**Bacteroides thetaiotaomicron recA – Protein RecA**

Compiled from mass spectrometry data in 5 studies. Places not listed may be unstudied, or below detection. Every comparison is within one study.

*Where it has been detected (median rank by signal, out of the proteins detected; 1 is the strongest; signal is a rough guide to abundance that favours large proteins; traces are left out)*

cultured cells (Bacteroides thetaiotaomicron with Agathobacter rectalis) [#200 of 2000 (1 study)]
cultured cells [#230 of 1900 (4 studies, 200 to 350)]

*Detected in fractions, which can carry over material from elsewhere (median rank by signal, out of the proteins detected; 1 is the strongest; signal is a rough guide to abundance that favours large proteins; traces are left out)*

cultured cells, membranes [#310 of 3200 (1 study)]

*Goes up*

whole cells of Bacteroides thetaiotaomicron VPI-5482; ppGpp0 in rokA deletion vs rokA deletion alone: 1.5-fold (n=5)